Title: Isoform of D4AAT7, ATP-dependent (S)-NAD(P)H-hydrate dehydratase (Carkd) in Rattus norvegicus [D3ZLK9]

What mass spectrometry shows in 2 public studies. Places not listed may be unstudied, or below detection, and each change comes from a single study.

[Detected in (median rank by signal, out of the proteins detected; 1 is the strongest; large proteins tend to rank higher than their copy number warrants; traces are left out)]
• neurointermediate lobe of pituitary: #1900 of 7800 (1 study)

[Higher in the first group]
• membrane-enriched fraction of rat L6 myoblast cell line differentiated into myotubes | 3 days of differentiation vs undifferentiated myoblasts | 1.5× (n=3)
• membrane-enriched fraction of rat L6 myoblast cell line differentiated into myotubes | 7-day myotubes vs undifferentiated myoblasts | 2.3× (n=3)